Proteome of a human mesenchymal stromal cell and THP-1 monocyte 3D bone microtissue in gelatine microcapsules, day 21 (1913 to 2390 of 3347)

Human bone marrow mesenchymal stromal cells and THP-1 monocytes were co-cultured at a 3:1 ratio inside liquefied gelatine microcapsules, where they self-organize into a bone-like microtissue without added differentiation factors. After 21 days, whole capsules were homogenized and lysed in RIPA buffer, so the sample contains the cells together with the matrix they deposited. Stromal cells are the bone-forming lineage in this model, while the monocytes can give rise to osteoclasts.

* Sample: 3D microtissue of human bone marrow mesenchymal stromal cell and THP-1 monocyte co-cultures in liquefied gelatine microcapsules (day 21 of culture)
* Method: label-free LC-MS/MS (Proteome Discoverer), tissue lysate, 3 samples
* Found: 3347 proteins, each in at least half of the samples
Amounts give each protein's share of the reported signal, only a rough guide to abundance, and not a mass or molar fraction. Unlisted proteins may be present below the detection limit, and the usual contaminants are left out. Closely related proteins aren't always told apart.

| gene | accession | abundance (ppm) | detected in |
| --- | --- | --- | --- |
| MAGED2 | Q9UNF1 | 9 | 3/3 |
| CFL2 | Q9Y281 | 9 | 3/3 |
| CD248 | Q9HCU0 | 9 | 3/3 |
| RAD23B | P54727 | 9 | 3/3 |
| PLAU | P00749 | 9 | 2/3 |
| SLC29A1 | Q99808 | 9 | 2/3 |
| NEU1 | Q99519 | 8.9 | 3/3 |
| TMEM126A | Q9H061 | 8.9 | 3/3 |
| CPSF7 | Q8N684 | 8.9 | 2/3 |
| CLU | P10909 | 8.9 | 3/3 |
| HTATSF1 | O43719 | 8.9 | 3/3 |
| INHBA | P08476 | 8.9 | 3/3 |
| EBNA1BP2 | Q99848 | 8.9 | 3/3 |
| ISOC1 | Q96CN7 | 8.9 | 2/3 |
| RRP1 | P56182 | 8.9 | 3/3 |
| PUF60 | Q9UHX1 | 8.9 | 3/3 |
| HDAC2 | Q92769 | 8.8 | 3/3 |
| AP2S1 | P53680 | 8.8 | 3/3 |
| AFG2A | Q8NB90 | 8.8 | 3/3 |
| SLPI | P03973 | 8.8 | 2/3 |
| WASHC5 | Q12768 | 8.8 | 3/3 |
| PGAM5 | Q96HS1 | 8.7 | 3/3 |
| AOC1 | P19801 | 8.7 | 3/3 |
| LSM2 | Q9Y333 | 8.7 | 3/3 |
| EIF3F | O00303 | 8.6 | 3/3 |
| DNAJA3 | Q96EY1 | 8.6 | 2/3 |
| VAMP4 | O75379 | 8.6 | 2/3 |
| RPS26 | P62854 | 8.6 | 2/3 |
| DDX39A | O00148 | 8.6 | 2/3 |
| CUL5 | Q93034 | 8.6 | 2/3 |
| MGAT1 | P26572 | 8.6 | 2/3 |
| SERPING1 | P05155 | 8.6 | 3/3 |
| STIM1 | Q13586 | 8.6 | 3/3 |
| SMCHD1 | A6NHR9 | 8.5 | 3/3 |
| ZRANB2 | O95218 | 8.5 | 2/3 |
| HNRNPH2 | P55795 | 8.5 | 3/3 |
| NSUN2 | Q08J23 | 8.5 | 3/3 |
| ACTBL2 | Q562R1 | 8.5 | 3/3 |
| ARL3 | P36405 | 8.4 | 3/3 |
| DDX27 | Q96GQ7 | 8.4 | 3/3 |
| BCLAF1 | Q9NYF8 | 8.4 | 2/3 |
| ERGIC2 | Q96RQ1 | 8.4 | 2/3 |
| EMC6 | Q9BV81 | 8.4 | 2/3 |
| KPNA3 | O00505 | 8.4 | 3/3 |
| STAU1 | O95793 | 8.4 | 3/3 |
| LHFPL2 | Q6ZUX7 | 8.3 | 2/3 |
| MXRA8 | Q9BRK3 | 8.3 | 2/3 |
| EDC4 | Q6P2E9 | 8.3 | 3/3 |
| ATP5F1E | P56381 | 8.3 | 3/3 |
| MTFP1 | Q9UDX5 | 8.3 | 3/3 |
| SMC4 | Q9NTJ3 | 8.3 | 3/3 |
| IPO9 | Q96P70 | 8.3 | 3/3 |
| SRP19 | P09132 | 8.3 | 2/3 |
| NDUFB6 | O95139 | 8.3 | 2/3 |
| PREB | Q9HCU5 | 8.3 | 3/3 |
| ENSEMBL:ENSBTAP00000014147 | ENSEMBL:ENSBTAP00000014147 | 8.2 | 3/3 |
| THOC2 | Q8NI27 | 8.2 | 2/3 |
| NEDD8 | Q15843 | 8.2 | 3/3 |
| EFR3A | Q14156 | 8.2 | 3/3 |
| SDC4 | P31431 | 8.2 | 3/3 |
| NUCB1 | Q02818 | 8.2 | 3/3 |
| RELA | Q04206 | 8.2 | 3/3 |
| GABARAP | O95166 | 8.2 | 2/3 |
| CSPG4 | Q6UVK1 | 8.2 | 3/3 |
| DOCK10 | Q96BY6 | 8.2 | 2/3 |
| LY75 | O60449 | 8.2 | 2/3 |
| MYBBP1A | Q9BQG0 | 8.2 | 2/3 |
| MAN1A1 | P33908 | 8.1 | 2/3 |
| HRG | P04196 | 8.1 | 2/3 |
| EMC3 | Q9P0I2 | 8.1 | 2/3 |
| NDUFB3 | O43676 | 8.1 | 3/3 |
| PAPSS1 | O43252 | 8.1 | 3/3 |
| CPS1 | P31327 | 8.1 | 3/3 |
| UNC45A | Q9H3U1 | 8.1 | 2/3 |
| WASF2 | Q9Y6W5 | 8.1 | 3/3 |
| ADD3 | Q9UEY8 | 8 | 3/3 |
| ATP1B1 | P05026 | 8 | 3/3 |
| NCKAP1L | P55160 | 8 | 2/3 |
| YIPF3 | Q9GZM5 | 8 | 3/3 |
| HMCN1 | Q96RW7 | 8 | 3/3 |
| B4GALT1 | P15291 | 8 | 3/3 |
| VMP1 | Q96GC9 | 8 | 2/3 |
| DHRS4 | Q9BTZ2 | 8 | 3/3 |
| FCGR2A | P12318 | 8 | 2/3 |
| DYNC1LI1 | Q9Y6G9 | 8 | 3/3 |
| GMDS | O60547 | 7.9 | 3/3 |
| TIMMDC1 | Q9NPL8 | 7.9 | 2/3 |
| UMPS | P11172 | 7.9 | 3/3 |
| SPTBN2 | O15020 | 7.8 | 2/3 |
| DCAF8 | Q5TAQ9 | 7.8 | 3/3 |
| SKIC8 | Q9GZS3 | 7.8 | 3/3 |
| MCU | Q8NE86 | 7.8 | 2/3 |
| BPIFA2 | Q96DR5 | 7.8 | 2/3 |
| FKBP2 | P26885 | 7.8 | 3/3 |
| FUT8 | Q9BYC5 | 7.8 | 2/3 |
| UBE2D3 | P61077 | 7.8 | 3/3 |
| PPME1 | Q9Y570 | 7.8 | 3/3 |
| AKR1C2 | P52895 | 7.8 | 3/3 |
| ALDH16A1 | Q8IZ83 | 7.8 | 2/3 |
| LGALS9 | O00182 | 7.7 | 2/3 |
| IGSF8 | Q969P0 | 7.7 | 2/3 |
| GNA11 | P29992 | 7.7 | 2/3 |
| RPS29 | P62273 | 7.7 | 3/3 |
| ZC3H15 | Q8WU90 | 7.7 | 3/3 |
| HAGH | Q16775 | 7.7 | 3/3 |
| FKBP8 | Q14318 | 7.6 | 3/3 |
| YIPF6 | Q96EC8 | 7.6 | 2/3 |
| SERINC3 | Q13530 | 7.6 | 2/3 |
| SLC38A2 | Q96QD8 | 7.6 | 3/3 |
| MACROH2A2 | Q9P0M6 | 7.6 | 2/3 |
| RTCA | O00442 | 7.5 | 2/3 |
| TWF1 | Q12792 | 7.5 | 2/3 |
| CBS | P35520 | 7.5 | 2/3 |
| ADGRL2 | O95490 | 7.5 | 3/3 |
| RNASEH2B | Q5TBB1 | 7.5 | 2/3 |
| WLS | Q5T9L3 | 7.5 | 3/3 |
| DIP2B | Q9P265 | 7.5 | 3/3 |
| SLC15A4 | Q8N697 | 7.5 | 3/3 |
| COPS2 | P61201 | 7.5 | 3/3 |
| TBL2 | Q9Y4P3 | 7.4 | 3/3 |
| ALG9 | Q9H6U8 | 7.4 | 3/3 |
| PPP2CA | P67775 | 7.4 | 2/3 |
| SLC30A1 | Q9Y6M5 | 7.4 | 3/3 |
| OTULINL | Q9NUU6 | 7.4 | 2/3 |
| GPR107 | Q5VW38 | 7.4 | 2/3 |
| NF2 | P35240 | 7.3 | 3/3 |
| PCK2 | Q16822 | 7.3 | 2/3 |
| U2SURP | O15042 | 7.3 | 2/3 |
| SGSH | P51688 | 7.3 | 3/3 |
| SLC67A1 | Q96BI1 | 7.3 | 2/3 |
| SPNS1 | Q9H2V7 | 7.3 | 2/3 |
| GLA | P06280 | 7.3 | 3/3 |
| UBA3 | Q8TBC4 | 7.3 | 2/3 |
| G3BP1 | Q13283 | 7.2 | 3/3 |
| TMEM41B | Q5BJD5 | 7.2 | 2/3 |
| TEP1 | Q99973 | 7.2 | 2/3 |
| SNX5 | Q9Y5X3 | 7.2 | 3/3 |
| IDH3G | P51553 | 7.2 | 3/3 |
| SNRPB2 | P08579 | 7.2 | 3/3 |
| EIF4G2 | P78344 | 7.2 | 3/3 |
| EMD | P50402 | 7.1 | 2/3 |
| RAB21 | Q9UL25 | 7.1 | 2/3 |
| CLPTM1L | Q96KA5 | 7.1 | 3/3 |
| RENBP | P51606 | 7.1 | 3/3 |
| ENAH | Q8N8S7 | 7.1 | 3/3 |
| PCYOX1L | Q8NBM8 | 7.1 | 2/3 |
| IRAK4 | Q9NWZ3 | 7.1 | 2/3 |
| CAVIN3 | Q969G5 | 7.1 | 3/3 |
| BRCC3 | P46736 | 7.1 | 2/3 |
| FZD7 | O75084 | 7.1 | 2/3 |
| RUFY1 | Q96T51 | 7.1 | 2/3 |
| ACSF2 | Q96CM8 | 7 | 2/3 |
| LGALS3 | P17931 | 7 | 3/3 |
| IST1 | P53990 | 7 | 3/3 |
| MECP2 | P51608 | 7 | 2/3 |
| NIT2 | Q9NQR4 | 7 | 3/3 |
| PLEKHO2 | Q8TD55 | 7 | 3/3 |
| FECH | P22830 | 7 | 3/3 |
| MAPRE1 | Q15691 | 6.9 | 3/3 |
| HIBCH | Q6NVY1 | 6.9 | 3/3 |
| UQCRB | P14927 | 6.9 | 3/3 |
| MCM2 | P49736 | 6.9 | 2/3 |
| SLK | Q9H2G2 | 6.9 | 3/3 |
| FAM50A | Q14320 | 6.9 | 2/3 |
| TOR1A | O14656 | 6.9 | 2/3 |
| NDUFA8 | P51970 | 6.9 | 3/3 |
| MPDU1 | O75352 | 6.9 | 3/3 |
| AP1S2 | P56377 | 6.9 | 2/3 |
| C1QTNF3 | Q9BXJ4 | 6.9 | 2/3 |
| C1GALT1 | Q9NS00 | 6.9 | 3/3 |
| UQCRQ | O14949 | 6.9 | 3/3 |
| CD68 | P34810 | 6.8 | 2/3 |
| SARNP | P82979 | 6.8 | 3/3 |
| VTI1B | Q9UEU0 | 6.8 | 2/3 |
| HK3 | P52790 | 6.8 | 3/3 |
| HINT1 | P49773 | 6.8 | 3/3 |
| F3 | P13726 | 6.8 | 3/3 |
| CERS6 | Q6ZMG9 | 6.8 | 2/3 |
| RPS6KA1 | Q15418 | 6.8 | 3/3 |
| EIF2B5 | Q13144 | 6.8 | 2/3 |
| PACC1 | Q9H813 | 6.8 | 2/3 |
| MRI1 | Q9BV20 | 6.7 | 2/3 |
| CLDND1 | Q9NY35 | 6.7 | 2/3 |
| ROCK2 | O75116 | 6.7 | 2/3 |
| AUP1 | Q9Y679 | 6.7 | 3/3 |
| POLD1 | P28340 | 6.7 | 2/3 |
| SACS | Q9NZJ4 | 6.7 | 2/3 |
| FAM120A | Q9NZB2 | 6.6 | 3/3 |
| TXLNA | P40222 | 6.6 | 3/3 |
| ATP5MJ | P56378 | 6.6 | 3/3 |
| SEC11C | Q9BY50 | 6.6 | 2/3 |
| GMFG | O60234 | 6.6 | 3/3 |
| TPCN1 | Q9ULQ1 | 6.6 | 2/3 |
| ABHD10 | Q9NUJ1 | 6.6 | 3/3 |
| HPRT1 | P00492 | 6.6 | 3/3 |
| MTREX | P42285 | 6.6 | 3/3 |
| EFHD2 | Q96C19 | 6.6 | 2/3 |
| ASAP1 | Q9ULH1 | 6.6 | 2/3 |
| THSD7A | Q9UPZ6 | 6.5 | 3/3 |
| CEP170 | Q5SW79 | 6.5 | 2/3 |
| FNDC1 | Q4ZHG4 | 6.5 | 3/3 |
| PPP2R5D | Q14738 | 6.5 | 3/3 |
| SIAE | Q9HAT2 | 6.5 | 2/3 |
| PTPRJ | Q12913 | 6.5 | 3/3 |
| KIF16B | Q96L93 | 6.5 | 2/3 |
| AGPAT3 | Q9NRZ7 | 6.5 | 2/3 |
| CTSH | P09668 | 6.4 | 2/3 |
| GSTM1 | P09488 | 6.4 | 3/3 |
| EIF2B4 | Q9UI10 | 6.4 | 3/3 |
| ABCA1 | O95477 | 6.4 | 3/3 |
| CPNE8 | Q86YQ8 | 6.4 | 2/3 |
| PNN | Q9H307 | 6.4 | 3/3 |
| NAA25 | Q14CX7 | 6.4 | 2/3 |
| NAPA | P54920 | 6.4 | 3/3 |
| IDH3B | O43837 | 6.4 | 2/3 |
| TMEM97 | Q5BJF2 | 6.4 | 2/3 |
| RPA1 | P27694 | 6.4 | 2/3 |
| PGLS | O95336 | 6.4 | 3/3 |
| DNASE1L1 | P49184 | 6.4 | 3/3 |
| GLOD4 | Q9HC38 | 6.4 | 3/3 |
| IDH3A | P50213 | 6.4 | 3/3 |
| CLTA | P09496 | 6.4 | 3/3 |
| CLCC1 | Q96S66 | 6.3 | 2/3 |
| SPTLC2 | O15270 | 6.3 | 3/3 |
| CHMP5 | Q9NZZ3 | 6.3 | 2/3 |
| RAB31 | Q13636 | 6.3 | 2/3 |
| LARP7 | Q4G0J3 | 6.3 | 2/3 |
| TRAM1 | Q15629 | 6.3 | 2/3 |
| BDH2 | Q9BUT1 | 6.3 | 3/3 |
| DCK | P27707 | 6.3 | 3/3 |
| DCBLD2 | Q96PD2 | 6.3 | 2/3 |
| UBE2L3 | P68036 | 6.3 | 3/3 |
| MAN1B1 | Q9UKM7 | 6.3 | 2/3 |
| ENSEMBL:ENSBTAP00000025008 | ENSEMBL:ENSBTAP00000025008 | 6.3 | 3/3 |
| RPS21 | P63220 | 6.3 | 3/3 |
| GAPVD1 | Q14C86 | 6.3 | 2/3 |
| STX5 | Q13190 | 6.3 | 2/3 |
| EOGT | Q5NDL2 | 6.2 | 3/3 |
| ATP6V1G1 | O75348 | 6.2 | 3/3 |
| SERINC5 | Q86VE9 | 6.2 | 2/3 |
| HPCAL1 | P37235 | 6.2 | 3/3 |
| STARD3NL | O95772 | 6.2 | 2/3 |
| SUCLG2 | Q96I99 | 6.2 | 3/3 |
| ANP32B | Q92688 | 6.1 | 3/3 |
| GPAA1 | O43292 | 6.1 | 3/3 |
| FBP1 | P09467 | 6.1 | 2/3 |
| SLC39A11 | Q8N1S5 | 6.1 | 2/3 |
| KHDRBS1 | Q07666 | 6.1 | 3/3 |
| TRIM4 | Q9C037 | 6.1 | 3/3 |
| MBLAC2 | Q68D91 | 6.1 | 2/3 |
| RAB11FIP1 | Q6WKZ4 | 6.1 | 2/3 |
| PODXL | O00592 | 6.1 | 3/3 |
| CLPB | Q9H078 | 6 | 3/3 |
| HDGFL3 | Q9Y3E1 | 6 | 2/3 |
| HGF | P14210 | 6 | 2/3 |
| ITGBL1 | O95965 | 6 | 3/3 |
| THBS4 | P35443 | 6 | 3/3 |
| ELOB | Q15370 | 6 | 3/3 |
| RAB23 | Q9ULC3 | 6 | 2/3 |
| PRPF38B | Q5VTL8 | 6 | 2/3 |
| GBP2 | P32456 | 6 | 3/3 |
| PPP3CA | Q08209 | 6 | 3/3 |
| ITGA1 | P56199 | 6 | 2/3 |
| F11 | P03951 | 6 | 2/3 |
| CD40 | P25942 | 6 | 2/3 |
| PIP4K2B | P78356 | 6 | 3/3 |
| VPS35L | Q7Z3J2 | 5.9 | 3/3 |
| CLGN | O14967 | 5.9 | 3/3 |
| UBE2E2 | Q96LR5 | 5.9 | 3/3 |
| NEFM | P07197 | 5.9 | 3/3 |
| RAE1 | P78406 | 5.9 | 2/3 |
| SLC25A22 | Q9H936 | 5.9 | 2/3 |
| CHMP6 | Q96FZ7 | 5.9 | 2/3 |
| CNN3 | Q15417 | 5.9 | 3/3 |
| CYP51A1 | Q16850 | 5.9 | 2/3 |
| ADRM1 | Q16186 | 5.9 | 2/3 |
| FSTL1 | Q12841 | 5.9 | 2/3 |
| PSMD4 | P55036 | 5.9 | 3/3 |
| LARP1 | Q6PKG0 | 5.9 | 2/3 |
| COL18A1 | P39060 | 5.8 | 3/3 |
| CD2AP | Q9Y5K6 | 5.8 | 2/3 |
| DDX18 | Q9NVP1 | 5.8 | 3/3 |
| SLC25A4 | P12235 | 5.8 | 3/3 |
| ATP5MK | Q96IX5 | 5.8 | 2/3 |
| CTR9 | Q6PD62 | 5.8 | 2/3 |
| SPN | P16150 | 5.8 | 2/3 |
| TBL1XR1 | Q9BZK7 | 5.8 | 2/3 |
| NHP2 | Q9NX24 | 5.8 | 3/3 |
| NT5DC1 | Q5TFE4 | 5.8 | 2/3 |
| GPR108 | Q9NPR9 | 5.8 | 2/3 |
| RAB3GAP1 | Q15042 | 5.8 | 2/3 |
| STXBP1 | P61764 | 5.7 | 2/3 |
| PTDSS1 | P48651 | 5.7 | 3/3 |
| NUCB2 | P80303 | 5.7 | 3/3 |
| SULF1 | Q8IWU6 | 5.7 | 2/3 |
| DNAJC11 | Q9NVH1 | 5.7 | 3/3 |
| DBT | P11182 | 5.7 | 3/3 |
| VPS33A | Q96AX1 | 5.7 | 3/3 |
| CUL4A | Q13619 | 5.7 | 2/3 |
| UBE2N | P61088 | 5.7 | 3/3 |
| CDC42BPB | Q9Y5S2 | 5.7 | 2/3 |
| FAM234A | Q9H0X4 | 5.7 | 2/3 |
| CTSL | P07711 | 5.7 | 3/3 |
| PLRG1 | O43660 | 5.7 | 3/3 |
| CRELD2 | Q6UXH1 | 5.7 | 3/3 |
| HNRNPLL | Q8WVV9 | 5.6 | 3/3 |
| PSMD5 | Q16401 | 5.6 | 3/3 |
| TAOK3 | Q9H2K8 | 5.6 | 3/3 |
| COPS6 | Q7L5N1 | 5.6 | 3/3 |
| ETHE1 | O95571 | 5.6 | 3/3 |
| ANKFY1 | Q9P2R3 | 5.6 | 2/3 |
| SEC24B | O95487 | 5.6 | 3/3 |
| RAB8B | Q92930 | 5.6 | 2/3 |
| EMC7 | Q9NPA0 | 5.6 | 3/3 |
| VPS45 | Q9NRW7 | 5.6 | 3/3 |
| BUD31 | P41223 | 5.5 | 2/3 |
| UBA52 | P62987 | 5.5 | 2/3 |
| NDUFB4 | O95168 | 5.5 | 3/3 |
| CUL3 | Q13618 | 5.5 | 3/3 |
| TUBB2A | Q13885 | 5.5 | 3/3 |
| HCK | P08631 | 5.5 | 2/3 |
| PLPP1 | O14494 | 5.5 | 2/3 |
| PROCR | Q9UNN8 | 5.5 | 3/3 |
| ROCK1 | Q13464 | 5.5 | 3/3 |
| CHMP4A | Q9BY43 | 5.4 | 3/3 |
| GSTA5 | Q7RTV2 | 5.4 | 2/3 |
| ECE1 | P42892 | 5.4 | 3/3 |
| BRD4 | O60885 | 5.4 | 3/3 |
| ARAP1 | Q96P48 | 5.4 | 2/3 |
| P3H3 | Q8IVL6 | 5.4 | 3/3 |
| ATP6AP2 | O75787 | 5.4 | 2/3 |
| MPP1 | Q00013 | 5.4 | 2/3 |
| SC5D | O75845 | 5.4 | 2/3 |
| PPM1F | P49593 | 5.4 | 3/3 |
| NUP98 | P52948 | 5.4 | 2/3 |
| AKR1C3 | P42330 | 5.4 | 3/3 |
| PUS1 | Q9Y606 | 5.3 | 3/3 |
| KDM1A | O60341 | 5.3 | 2/3 |
| UBLCP1 | Q8WVY7 | 5.3 | 2/3 |
| SAA4 | P35542 | 5.3 | 2/3 |
| EIF2B3 | Q9NR50 | 5.3 | 3/3 |
| C1QC | P02747 | 5.3 | 2/3 |
| RTF1 | Q92541 | 5.3 | 2/3 |
| STRN | O43815 | 5.3 | 3/3 |
| PACS1 | Q6VY07 | 5.3 | 2/3 |
| PRRC1 | Q96M27 | 5.3 | 2/3 |
| LYPLA1 | O75608 | 5.2 | 3/3 |
| FAT1 | Q14517 | 5.2 | 3/3 |
| RAB4A | P20338 | 5.2 | 3/3 |
| AGT | P01019 | 5.2 | 2/3 |
| USP9X | Q93008 | 5.2 | 3/3 |
| AK2 | P54819 | 5.2 | 3/3 |
| GRB2 | P62993 | 5.2 | 3/3 |
| SEC16A | O15027 | 5.1 | 3/3 |
| HMGCL | P35914 | 5.1 | 3/3 |
| METAP1 | P53582 | 5.1 | 3/3 |
| KRR1 | Q13601 | 5.1 | 2/3 |
| MRPL1 | Q9BYD6 | 5.1 | 2/3 |
| RNPS1 | Q15287 | 5.1 | 2/3 |
| CRIP2 | P52943 | 5.1 | 3/3 |
| CNOT1 | A5YKK6 | 5.1 | 3/3 |
| SLC37A2 | Q8TED4 | 5.1 | 2/3 |
| NDUFA4 | O00483 | 5.1 | 2/3 |
| RSU1 | Q15404 | 5.1 | 3/3 |
| LOXL4 | Q96JB6 | 5.1 | 2/3 |
| MAP1LC3B2 | A6NCE7 | 5 | 3/3 |
| MAPK1 | P28482 | 5 | 3/3 |
| COL16A1 | Q07092 | 5 | 3/3 |
| CHMP1A | Q9HD42 | 5 | 2/3 |
| PPAT | Q06203 | 5 | 2/3 |
| SCRIB | Q14160 | 5 | 2/3 |
| GLRX3 | O76003 | 5 | 3/3 |
| CP | P00450 | 5 | 3/3 |
| EIF4H | Q15056 | 5 | 3/3 |
| PSMG1 | O95456 | 5 | 2/3 |
| STX8 | Q9UNK0 | 5 | 3/3 |
| RDH14 | Q9HBH5 | 5 | 3/3 |
| YES1 | P07947 | 5 | 2/3 |
| CAB39 | Q9Y376 | 5 | 3/3 |
| COPE | O14579 | 5 | 3/3 |
| PITHD1 | Q9GZP4 | 5 | 3/3 |
| PTPRE | P23469 | 4.9 | 3/3 |
| CASP3 | P42574 | 4.9 | 2/3 |
| HEBP1 | Q9NRV9 | 4.9 | 3/3 |
| NFASC | O94856 | 4.9 | 2/3 |
| PELO | Q9BRX2 | 4.9 | 3/3 |
| ATP6V0A2 | Q9Y487 | 4.9 | 2/3 |
| UTP15 | Q8TED0 | 4.9 | 2/3 |
| FN3KRP | Q9HA64 | 4.9 | 3/3 |
| TSN | Q15631 | 4.9 | 3/3 |
| LAPTM5 | Q13571 | 4.9 | 2/3 |
| MAN2B2 | Q9Y2E5 | 4.9 | 3/3 |
| LUC7L3 | O95232 | 4.9 | 2/3 |
| RTN2 | O75298 | 4.9 | 2/3 |
| DAB2 | P98082 | 4.9 | 3/3 |
| COX5B | P10606 | 4.9 | 3/3 |
| PIP4P1 | Q86T03 | 4.8 | 2/3 |
| MEF2D | Q14814 | 4.8 | 2/3 |
| EML4 | Q9HC35 | 4.8 | 3/3 |
| PRPF6 | O94906 | 4.8 | 3/3 |
| PDPR | Q8NCN5 | 4.8 | 3/3 |
| RUSF1 | Q96GQ5 | 4.8 | 2/3 |
| COL4A5 | P29400 | 4.8 | 3/3 |
| IGF2 | P01344 | 4.8 | 3/3 |
| UBAP2L | Q14157 | 4.8 | 3/3 |
| ENSEMBL:ENSBTAP00000031360 | ENSEMBL:ENSBTAP00000031360 | 4.8 | 3/3 |
| NEK9 | Q8TD19 | 4.8 | 2/3 |
| PRKAA1 | Q13131 | 4.8 | 3/3 |
| PEA15 | Q15121 | 4.8 | 3/3 |
| CDC40 | O60508 | 4.8 | 2/3 |
| GSDME | O60443 | 4.8 | 3/3 |
| OSGEP | Q9NPF4 | 4.8 | 2/3 |
| MEAK7 | Q6P9B6 | 4.8 | 2/3 |
| NFKB1 | P19838 | 4.7 | 2/3 |
| SMARCA4 | P51532 | 4.7 | 2/3 |
| NADSYN1 | Q6IA69 | 4.7 | 3/3 |
| NEK7 | Q8TDX7 | 4.7 | 3/3 |
| SAFB2 | Q14151 | 4.7 | 2/3 |
| FUS | P35637 | 4.7 | 3/3 |
| MRPL47 | Q9HD33 | 4.7 | 3/3 |
| CFAP20 | Q9Y6A4 | 4.7 | 2/3 |
| ALG5 | Q9Y673 | 4.7 | 3/3 |
| OTUB1 | Q96FW1 | 4.7 | 3/3 |
| PGM5 | Q15124 | 4.7 | 3/3 |
| PPBP | P02775 | 4.7 | 2/3 |
| IL1RAP | Q9NPH3 | 4.7 | 3/3 |
| REXO2 | Q9Y3B8 | 4.7 | 3/3 |
| RRAS2 | P62070 | 4.7 | 2/3 |
| TUSC3 | Q13454 | 4.7 | 2/3 |
| LSM6 | P62312 | 4.6 | 3/3 |
| SPG21 | Q9NZD8 | 4.6 | 2/3 |
| ABCF2 | Q9UG63 | 4.6 | 3/3 |
| PYCR1 | P32322 | 4.6 | 3/3 |
| CERS5 | Q8N5B7 | 4.6 | 2/3 |
| MT-ND1 | P03886 | 4.6 | 3/3 |
| PPP1CC | P36873 | 4.6 | 3/3 |
| FUBP3 | Q96I24 | 4.6 | 3/3 |
| CSNK1A1 | P48729 | 4.6 | 3/3 |
| TRIM21 | P19474 | 4.6 | 3/3 |
| MANF | P55145 | 4.6 | 2/3 |
| RAB6D | Q53S08 | 4.6 | 2/3 |
| UPP1 | Q16831 | 4.6 | 2/3 |
| PRPF4 | O43172 | 4.6 | 3/3 |
| HMGCS1 | Q01581 | 4.5 | 2/3 |
| MT-ND5 | P03915 | 4.5 | 2/3 |
| RAB27B | O00194 | 4.5 | 3/3 |
| TBC1D15 | Q8TC07 | 4.5 | 2/3 |
| PIGR | P01833 | 4.5 | 3/3 |
| HMGCS2 | P54868 | 4.5 | 3/3 |
| CISD1 | Q9NZ45 | 4.5 | 3/3 |
| ENO2 | P09104 | 4.5 | 2/3 |
| ARHGEF6 | Q15052 | 4.5 | 2/3 |
| PFDN6 | O15212 | 4.5 | 3/3 |
| KIAA0319L | Q8IZA0 | 4.5 | 3/3 |
| FGF2 | P09038 | 4.5 | 2/3 |
| UIMC1 | Q96RL1 | 4.4 | 3/3 |
| CMTM6 | Q9NX76 | 4.4 | 2/3 |
| NOTCH2 | Q04721 | 4.4 | 3/3 |
| NDUFA12 | Q9UI09 | 4.4 | 3/3 |
| UXS1 | Q8NBZ7 | 4.4 | 2/3 |
| MST1 | P26927 | 4.4 | 3/3 |
| FOXK1 | P85037 | 4.4 | 3/3 |
| SULF2 | Q8IWU5 | 4.4 | 3/3 |
| TBCE | Q15813 | 4.4 | 3/3 |
| PPIP5K2 | O43314 | 4.4 | 2/3 |
| CYBB | P04839 | 4.3 | 2/3 |
| PANK4 | Q9NVE7 | 4.3 | 3/3 |
| STAT2 | P52630 | 4.3 | 3/3 |
| GSTK1 | Q9Y2Q3 | 4.3 | 3/3 |
| PRPSAP2 | O60256 | 4.3 | 2/3 |
| GALM | Q96C23 | 4.3 | 3/3 |
| PLD4 | Q96BZ4 | 4.3 | 2/3 |
| CPSF3 | Q9UKF6 | 4.3 | 2/3 |
| SART1 | O43290 | 4.2 | 2/3 |
| CMTM3 | Q96MX0 | 4.2 | 2/3 |
| GAK | O14976 | 4.2 | 3/3 |
| GNPDA2 | Q8TDQ7 | 4.2 | 2/3 |
| DAGLB | Q8NCG7 | 4.2 | 3/3 |